Title: Hordeum vulgare 40S ribosomal protein S4 (F2DIR3)

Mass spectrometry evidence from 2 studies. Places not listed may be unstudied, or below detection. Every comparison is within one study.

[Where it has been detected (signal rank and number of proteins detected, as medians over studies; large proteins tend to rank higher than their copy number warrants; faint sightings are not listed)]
* root tip [rank 77 of 3900 (1 study)]
* shoot [rank 84 of 1800 (1 study)]
* root [rank 93 of 1900 (1 study)]

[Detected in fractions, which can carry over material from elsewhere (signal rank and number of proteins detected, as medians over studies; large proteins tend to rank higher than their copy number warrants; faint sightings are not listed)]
* root tip, chromosome-depleted fraction [rank 160 of 4200 (1 study)]
* root tip, chromosomes [rank 240 of 3400 (1 study)]